# At2g04520, Eukaryotic translation initiation factor 4C in Arabidopsis thaliana

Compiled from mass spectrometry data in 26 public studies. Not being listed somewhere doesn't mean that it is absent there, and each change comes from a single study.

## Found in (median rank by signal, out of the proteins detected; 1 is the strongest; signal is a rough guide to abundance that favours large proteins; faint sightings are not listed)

mature pollen  rank 370 of 3700 (1 study)
cell suspension culture  rank 650 of 4800 (1 study)
leaf trichomes  rank 560 of 940 (1 study)
dry seed  rank 1000 of 2800 (1 study)
seedling  rank 1400 of 4400 (8 studies, middle half 1100 to 1800)
leaf  rank 1300 of 3100 (2 studies, 1000 to 1500)
seed  rank 2400 of 7800 (1 study)
whole plant  rank 2000 of 4900 (3 studies, 1700 to 3200)
root  rank 2600 of 6600 (3 studies, 2300 to 4500)

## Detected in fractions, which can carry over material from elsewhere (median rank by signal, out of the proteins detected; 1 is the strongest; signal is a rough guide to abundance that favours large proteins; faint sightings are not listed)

cell suspension culture, soluble fraction  rank 500 of 6000 (1 study)
seed, monosomes  rank 600 of 6300 (1 study)
seed, polysomes  rank 1500 of 6400 (1 study)

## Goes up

gnat7 knockout vs wild type [rosette leaves of 7-week-old Arabidopsis thaliana Col-0 plants grown in short days]: 1.5× (n=4)

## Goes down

carbon starvation vs control with carbon [Arabidopsis thaliana Col-0 plants]: 6.4× (n=4)
carbon starvation vs control with carbon, in atg5 knockout [Arabidopsis thaliana plants]: 2.8× (n=4)
carbon starvation vs control with carbon, in atg7 knockout [Arabidopsis thaliana plants]: 2.9× (n=4)
carbon starvation vs control with carbon, in atg8 nine-gene mutant [Arabidopsis thaliana plants]: 2.5× (n=4)

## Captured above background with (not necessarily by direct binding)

ACINUS-VENUS-TurboID pull-down vs YFP-TurboID control pull-down [anti-GFP pull-downs from total extracts of 10-day-old Arabidopsis thaliana seedlings]: 2.3× (n=3)

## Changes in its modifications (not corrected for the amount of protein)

K104 ubiquitination (K-ε-GG) (AT2G04520): dexamethasone (10 µM, 6 h, VND7 induction) vs mock, in VND7-VP16-GR line [10-day-old Arabidopsis thaliana seedlings]: 1.9× higher (n=4)
K56 ubiquitination (K-ε-GG) (AT2G04520): dexamethasone (10 µM, 6 h, VND7 induction) vs mock, in VND7-VP16-GR line [10-day-old Arabidopsis thaliana seedlings]: 2× higher (n=4)
K94 ubiquitination (K-ε-GG) (AT2G04520): dexamethasone (10 µM, 6 h, VND7 induction) vs mock, in VND7-VP16-GR line [10-day-old Arabidopsis thaliana seedlings]: 2× higher (n=4)